**Rap guanine nucleotide exchange factor 5 (RAPGEF5) in Homo sapiens [Q92565]**

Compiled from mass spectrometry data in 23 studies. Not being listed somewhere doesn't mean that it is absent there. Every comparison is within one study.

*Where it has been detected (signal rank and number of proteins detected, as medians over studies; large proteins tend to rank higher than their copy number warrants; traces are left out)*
gastric cancer cell lines — no. 970 of 7500 (1 study)
SEM cells — no. 3700 of 8100 (1 study)
TT cells — no. 3800 of 8100 (1 study)
COR-L24 cells — no. 4300 of 8500 (1 study)
iPSC-derived neurons — no. 4400 of 8200 (2 studies, 4000 to 4700)
prefrontal cortex — no. 4800 of 8500 (1 study)
T-ALL cells — no. 4600 of 7500 (1 study)

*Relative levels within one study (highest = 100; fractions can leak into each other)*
SUM185PE cells 100, MDA-MB-468 cells 49, HCC1599 cells 41, HCC1937 cells 40, down to HCC2157 cells 32
HPB-ALL cells 100, COG-LL-402h cells 65, ALL-PO cells 61, 697 cells 61, down to Kasumi-10 cells 10

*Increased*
interferon gamma vs untreated, in cultured human cardiac endothelial cells: quantified only in Cardiac IFNγ (n=3)
day 43 vs day 0 of differentiation, in human cerebral organoids derived from stem cells: 2.4-fold (n=4)
day 70 vs day 0 of differentiation, in human cerebral organoids derived from stem cells: 3.2-fold (n=4)
day 120 vs day 0 of differentiation, in human cerebral organoids derived from stem cells: 3.1-fold (n=4)
doxycycline-induced AFG3L2 E408Q vs uninduced (DMSO), in human HEK cells with inducible His-tagged AFG3L2: 3.1-fold (n=5)
10 mM FAC with copper vs untreated, in human Huh7 hepatoma cells: 2.1-fold (n=4)
day 1 vs day 0 of neuronal differentiation, in H9 human embryonic stem cells differentiating into induced neurons by NGN2 induction: 9.5-fold (n=2)
day 2 vs day 0 of neuronal differentiation, in H9 human embryonic stem cells differentiating into induced neurons by NGN2 induction: 8-fold (n=2)
day 4 vs day 0 of neuronal differentiation, in H9 human embryonic stem cells differentiating into induced neurons by NGN2 induction: 4.2-fold (n=2)
day 6 vs day 0 of neuronal differentiation, in H9 human embryonic stem cells differentiating into induced neurons by NGN2 induction: 4.6-fold (n=2); this study has 3 more such comparisons
iPSC-derived endothelial cells (day 21) vs undifferentiated iPSCs, in human iPSC-derived endothelial cells vs human induced pluripotent stem cells: quantified only in iEC (n=3)
co-culture with neural progenitor cells vs spheroids alone, in human MCF-7 breast cancer cells FACS-sorted from 3D spheroids: 2.1-fold (n=4)

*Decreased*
YRDC knockdown vs control knockdown, both in high threonine medium, in human GSC456 glioblastoma stem cells: 1.5-fold (n=4)
auxin-induced UPF1 depletion (24 h) vs DMSO, in human HCT116 cells with auxin-inducible degron-tagged UPF1: 1.7-fold (n=4)
large cell carcinoma vs adenocarcinoma, in early-stage non-small cell lung cancer tumours: 1.3-fold (n=22)
differentiation for 10 days vs undifferentiated, wild type, in human SH-SY5Y neuroblastoma cells: 3.3-fold (n=3)

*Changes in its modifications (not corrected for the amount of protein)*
S212 phosphorylation (Q92565): 30 min anti-IgM stimulation vs unstimulated, both with DMSO solvent, in human BL-2 Burkitt lymphoma cells: 1.5-fold higher (n=2)
S212 phosphorylation (Q92565): additional 10% serum (10 min) vs untreated, in human SU-DHL-4 cells: 13-fold lower (n=4)
S225 phosphorylation (Q92565): 10% serum (10 min) vs untreated, in human HaCaT cells: 3.1-fold higher (n=4)
S225 phosphorylation (Q92565): Salmonella infection for 2 h vs 30 min, in human HCT116 cells: 1.9-fold lower (n=3)
S225 phosphorylation (Q92565): 10% serum (10 min) vs untreated, in human ML-1 cells: 1.6-fold higher (n=4)
T207 phosphorylation (Q92565): 10% serum (10 min) vs untreated, in human HaCaT cells: 4.6-fold higher (n=4)